PIP5K1A (Phosphatidylinositol 4-phosphate 5-kinase type-1 alpha), Homo sapiens [Q99755] (entries 1 to 189 of 379)

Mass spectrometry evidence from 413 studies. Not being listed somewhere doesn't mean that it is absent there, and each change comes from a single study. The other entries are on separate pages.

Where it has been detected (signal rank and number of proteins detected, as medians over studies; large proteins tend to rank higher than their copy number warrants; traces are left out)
  iPSC-derived macrophages — no. 2000 of 9100 (1 study)
  ovarian clear cell carcinoma cells — no. 1900 of 6100 (1 study)
  cervical squamous cell carcinoma cells — no. 2000 of 6300 (1 study)
  kidney tubular epithelial cells — no. 2400 of 9200 (1 study)
  thoracic aorta — no. 2100 of 6800 (1 study)
  GSC456 glioblastoma stem cells — no. 2300 of 7000 (1 study)
  brain — no. 2100 of 5500 (2 studies, 1500 to 2600)
  LNCaP AI cells — no. 2300 of 6700 (1 study)
  NCI-H660 cells — no. 2900 of 9500 (1 study)
  293T cells — no. 2700 of 7600 (1 study)
  293T cells (Homo sapiens with Severe acute respiratory syndrome coronavirus 2) — no. 2700 of 7600 (1 study)
  anterior lens capsule — no. 2400 of 5500 (1 study)
  D283 Med cells — no. 3100 of 9600 (1 study)
  sperm — no. 2700 of 6800 (2 studies, 2300 to 3000)
  EGI-1 cells — no. 2500 of 5800 (1 study)
  T-REx-293 cells — no. 2800 of 7100 (2 studies, 2500 to 3000)
  proximal tubular epithelial cells — no. 2700 of 6400 (1 study)
  mesangial cells — no. 2800 of 6800 (1 study)
  MEL202 R625G-DEG cells — no. 3000 of 7900 (1 study)
  OPM-2 cells — no. 3000 of 8100 (1 study)
  Ishikawa cells — no. 2800 of 6800 (1 study)
  Hs 578T cells — no. 2600 of 5800 (1 study)
  pancreatic cancer cells — no. 2700 of 6300 (3 studies, 2200 to 3900)
  BT-549 cells — no. 3000 of 7500 (1 study)
  MDA-MB-231-LM2 cells — no. 2600 of 5600 (1 study)
  NCI-H1568 cells — no. 2900 of 7200 (1 study)
  HL-60 cells — no. 2600 of 5900 (1 study)
  SK-MEL-28 cells — no. 3600 of 11000 (1 study)
  SK-BR-3 cells — no. 2600 of 5700 (2 studies, 2500 to 2700)
  parietal cortex — no. 2100 of 3700 (1 study)
  JHOC-5 cells — no. 2900 of 6900 (2 studies, 2800 to 3000)
  1321N1 cells — no. 3600 of 11000 (1 study)
  cholangiocytes — no. 3000 of 7500 (1 study)
  iPSC-derived neural cells — no. 3200 of 8300 (1 study)
  UM-UC-3 cells — no. 2600 of 5200 (1 study)
  SUM159PT cells — no. 2900 of 6400 (3 studies, 2700 to 4200)
  U2OS cells — no. 2900 of 6400 (11 studies, middle half 2500 to 3900)
  hTERT RPE-1 cells — no. 3200 of 7800 (2 studies, 2700 to 3700)
  blood — no. 2100 of 3400 (1 study)
  iPSC-derived neurons — no. 3200 of 7500 (2 studies, 2900 to 3400)
  ARPE-19 cells — no. 3300 of 8300 (1 study)
  AC16 cells — no. 2900 of 6500 (2 studies, 2700 to 3100)
  HLE-B3 cells — no. 2500 of 4600 (1 study)
  Huh7 cells (Homo sapiens with Severe acute respiratory syndrome coronavirus 2) — no. 3200 of 7600 (1 study)
  cultured cancer cells — no. 3400 of 8300 (1 study)
  SK-N-BE(2) cells — no. 3000 of 6600 (2 studies, 2400 to 3600)
  HFFF-TERT fibroblasts (Homo sapiens with human cytomegalovirus) — no. 2800 of 5800 (1 study)
  HK-2 cells (Homo sapiens with Severe acute respiratory syndrome coronavirus 2) — no. 2400 of 4300 (1 study)
  HMC3 cells — no. 3400 of 8100 (2 studies, 3100 to 3600)
  cancer cell lines — no. 3200 of 7300 (1 study)
  dermal fibroblasts — no. 2900 of 5900 (5 studies, 2300 to 4500)
  CD4+ T cells — no. 3300 of 7700 (2 studies, 2500 to 4100)
  NALM-6 cells — no. 3400 of 8100 (1 study)
  NB1 cells — no. 3500 of 8300 (2 studies, 2600 to 4400)
  TIG-3 cells — no. 3100 of 6700 (1 study)
  N/TERT-1 keratinocytes — no. 3100 of 6900 (1 study)
  BT-20 cells — no. 3400 of 8100 (1 study)
  iPSC-derived microglia — no. 3100 of 6700 (2 studies, 2600 to 3700)
  A2780 cells — no. 3300 of 7300 (3 studies, 2500 to 3400)
  MCF10A cells — no. 3300 of 7200 (5 studies, 2200 to 4700)
  monocyte-derived macrophages — no. 3100 of 6300 (2 studies, 2600 to 3500)
  OCI-Ly1 cells — no. 3500 of 7900 (1 study)
  C-28/I2 cells — no. 2400 of 3800 (1 study)
  white matter — no. 2800 of 5200 (2 studies, 1900 to 3700)
  MRC-5 cells — no. 3000 of 5900 (1 study)
  MRC-5 cells (Homo sapiens with Simian adenovirus Y25 with Severe acute respiratory syndrome coronavirus 2) — no. 3000 of 5900 (1 study)
  foreskin fibroblasts — no. 3700 of 9000 (1 study)
  prostate cancer cells — no. 3900 of 9600 (1 study)
  22Rv1 cells — no. 2900 of 5600 (4 studies, 2300 to 4100)
  skeletal muscle myotubes — no. 2300 of 3600 (1 study)
  LNCaP cells — no. 3500 of 7700 (2 studies, 2800 to 4100)
  Flp-In T-REx 293 cells — no. 3600 of 8300 (1 study)
  A673 cells — no. 3200 of 6300 (1 study)
  BJ-5ta cells — no. 3200 of 6400 (1 study)
  HEK293T cells — no. 3200 of 6300 (23 studies, middle half 2400 to 4000)
  LP-1 cells — no. 3600 of 8100 (1 study)
  HK-2 cells — no. 2700 of 4600 (2 studies, 2700 to 2800)
  A-498 cells — no. 3500 of 7400 (1 study)
  astrocytes — no. 3000 of 5600 (1 study)
  Ewing sarcoma xenograft tumors (Homo sapiens with Mus musculus) — no. 3000 of 5600 (1 study)
  HAP1 cells — no. 3400 of 7200 (6 studies, 2800 to 4600)
  renal proximal tubular epithelial cells (Homo sapiens with BK polyomavirus) — no. 3500 of 7500 (1 study)
  Burkitt lymphoma tumor — no. 2800 of 4900 (1 study)
  T cells — no. 2700 of 4600 (2 studies, 2700 to 2800)
  HT-1080 cells — no. 2800 of 4600 (2 studies)
  KM12 cells — no. 3400 of 6700 (1 study)
  OV231 cells — no. 3500 of 7200 (1 study)
  OV81.2 cells — no. 3500 of 7200 (1 study)
  induced hepatocytes — no. 3200 of 5900 (1 study)
  cerebral cortex — no. 3300 of 6200 (2 studies, 2700 to 3900)
  BE(2)-C cells — no. 3600 of 7400 (1 study)
  SEM cells — no. 3800 of 8100 (1 study)
  renal proximal tubular epithelial cells — no. 3600 of 7500 (1 study)
  mesenchymal stem cells — no. 3600 of 7500 (1 study)
  U-87 MG cells — no. 3700 of 7900 (2 studies, 2800 to 4700)
  embryonic stem cells — no. 4000 of 9000 (3 studies, 2600 to 5000)
  LM2 cells — no. 3600 of 7400 (1 study)
  A375 cells — no. 3400 of 6500 (6 studies, 2800 to 4700)
  SU.86.86 cells — no. 3800 of 7900 (1 study)
  VCaP cells — no. 3600 of 7100 (1 study)
  lentoid bodies — no. 4000 of 8700 (1 study)
  embryoid bodies — no. 4100 of 9500 (1 study)
  osteosarcoma cells — no. 3600 of 7100 (1 study)
  neural progenitor cells — no. 3600 of 7300 (3 studies, 2400 to 3800)
  RKO cells — no. 3400 of 6500 (6 studies, 2900 to 4900)
  induced pluripotent stem cells — no. 3800 of 7800 (11 studies, middle half 3500 to 4300)
  HEK293 cells — no. 3600 of 7100 (22 studies, middle half 3100 to 4100)
  KBM-7 cells — no. 3700 of 7500 (1 study)
  Caco-2 cells (Homo sapiens with Severe acute respiratory syndrome coronavirus 2) — no. 3300 of 5900 (2 studies, 3100 to 3500)
  MelJuSo cells — no. 3500 of 6700 (1 study)
  cerebral organoids — no. 3600 of 7200 (2 studies, 3300 to 3900)
  HEL92.1.7 cells — no. 3300 of 5800 (1 study)
  MCF-7 cells — no. 3800 of 7600 (10 studies, middle half 3100 to 4400)
  HaCaT cells (Homo sapiens with Human alphaherpesvirus 1) — no. 3300 of 5800 (1 study)
  KYSE-270 cells — no. 3900 of 8300 (1 study)
  Caco-2 cells — no. 3600 of 6800 (3 studies, 3200 to 4200)
  LM3 cells — no. 3100 of 5300 (1 study)
  SK-N-BE(2) cells (Homo sapiens with Human alphaherpesvirus 3) — no. 3200 of 5600 (1 study)
  AC16 cells (Homo sapiens with Severe acute respiratory syndrome coronavirus 2) — no. 2900 of 4400 (1 study)
  MIA PaCa-2 cells — no. 3400 of 6100 (4 studies, 1900 to 4300)
  RS4;11 cells — no. 3300 of 5800 (1 study)
  Ewing sarcoma cells — no. 3700 of 7300 (1 study)
  BT-474 cells — no. 3800 of 7700 (2 studies, 3000 to 4700)
  bone marrow mesenchymal stem cells — no. 3700 of 7100 (1 study)
  MDA-MB-231 cells — no. 3700 of 7100 (8 studies, middle half 3100 to 4600)
  MM.1S cells — no. 3800 of 7600 (2 studies, 3500 to 4100)
  umbilical vein endothelial cells — no. 3500 of 6200 (2 studies, 3400 to 3500)
  H441 cells — no. 3900 of 7700 (2 studies, 3500 to 4200)
  TT cells — no. 4000 of 8100 (1 study)
  melanoma — no. 3800 of 7400 (2 studies, 3700 to 3800)
  KG-1 cells — no. 3400 of 6000 (1 study)
  SKM-1 cells — no. 3400 of 6000 (1 study)
  T47D cells — no. 3300 of 5700 (2 studies, 3100 to 3500)
  endothelial colony forming cells — no. 4000 of 8300 (1 study)
  DKFZ-BT66 cells — no. 3300 of 5700 (1 study)
  hippocampus — no. 3100 of 4800 (1 study)
  luminal progenitor cells — no. 3400 of 5800 (1 study)
  iPSC-derived cardiac cells — no. 3700 of 6800 (1 study)
  telencephalic organoids — no. 3400 of 5900 (1 study)
  trophectoderm-like cells — no. 4200 of 8600 (1 study)
  T24 cells — no. 3900 of 7700 (2 studies, 2800 to 5000)
  Flp-In 293 cells — no. 3900 of 7700 (1 study)
  QBI-293 cells — no. 3800 of 7000 (1 study)
  ERα-CALUX cells — no. 3100 of 4700 (1 study)
  heart — no. 2900 of 4200 (1 study)
  substantia nigra — no. 3300 of 5200 (1 study)
  giant cell tumor of bone cells — no. 3800 of 7000 (1 study)
  NCI-H2030 cells — no. 3200 of 5000 (1 study)
  SD-1 cells — no. 3400 of 5700 (1 study)
  A1847 cells — no. 3000 of 4400 (1 study)
  astrocytes (Homo sapiens with Severe acute respiratory syndrome coronavirus 2) — no. 3400 of 5600 (1 study)
  LX-2 cells — no. 3900 of 7300 (2 studies, 3700 to 4200)
  glioma stem cells — no. 4300 of 8500 (2 studies, 1900 to 6600)
  Jurkat cells — no. 3900 of 7200 (6 studies, 2400 to 5500)
  DLD-1 cells — no. 4400 of 8900 (3 studies, 3400 to 4800)
  placenta barrier model — no. 3900 of 7000 (1 study)
  synovial membrane — no. 3900 of 7000 (1 study)
  skeletal muscle — no. 3300 of 4900 (2 studies, 3000 to 3500)
  HCT116 cells — no. 4100 of 7600 (10 studies, middle half 3800 to 4200)
  gastric cancer cell lines — no. 4100 of 7500 (1 study)
  SKOV3-IP1 cells — no. 3700 of 6300 (1 study)
  astrocytes (Homo sapiens with Human immunodeficiency virus 1 with Severe acute respiratory syndrome coronavirus 2) — no. 3500 of 5600 (1 study)
  urothelial cells — no. 4100 of 7500 (1 study)
  prefrontal cortex — no. 4400 of 8500 (1 study)
  H1299 cells — no. 4100 of 7500 (2 studies, 4100 to 4200)
  tumor pericytes — no. 3600 of 5600 (1 study)
  medulloblastoma tumor — no. 4400 of 8300 (1 study)
  temporal cortex — no. 3500 of 5300 (1 study)
  lymphoma cell lines — no. 4600 of 9100 (1 study)
  Merkel cell carcinoma xenograft tumor (Homo sapiens with Mus musculus) — no. 5000 of 11000 (1 study)
  PNT1A cells — no. 3500 of 5300 (1 study)
  MDA-MB-468 cells — no. 4400 of 8200 (2 studies, 3600 to 5200)
  MV4-11 cells — no. 4400 of 8400 (2 studies, 3800 to 5000)
  UT-7 cells — no. 3700 of 5900 (1 study)
  HCT-15 cells — no. 3600 of 5400 (1 study)
  HUVEC-CS cells — no. 3700 of 5900 (1 study)
  MFM223 and MDA-MB-231 cells — no. 4100 of 6900 (1 study)
  iPSC-derived neuronal cells — no. 4300 of 7600 (1 study)
  urothelial cells (Homo sapiens with BK polyomavirus) — no. 4200 of 7500 (1 study)
  PANC-1 cells — no. 4300 of 7800 (3 studies, 3700 to 4700)
  OVCAR-3 cells — no. 4600 of 8700 (2 studies, 4500 to 4700)
  germinal vesicle oocytes — no. 3800 of 6000 (1 study)
  SH-SY5Y cells — no. 4600 of 8400 (9 studies, middle half 3700 to 4800)
  PC-3 cells — no. 4300 of 7500 (3 studies, 4100 to 4900)
  fibroblasts — no. 4300 of 7300 (3 studies, 2600 to 4900)
  DU145 cells — no. 3900 of 6200 (2 studies, 3900 to 4000)
  CD8+ CAR-T cells — no. 4000 of 6400 (1 study)
  ML-2 cells — no. 3800 of 5800 (1 study)
  LS180 cells — no. 5200 of 11000 (1 study)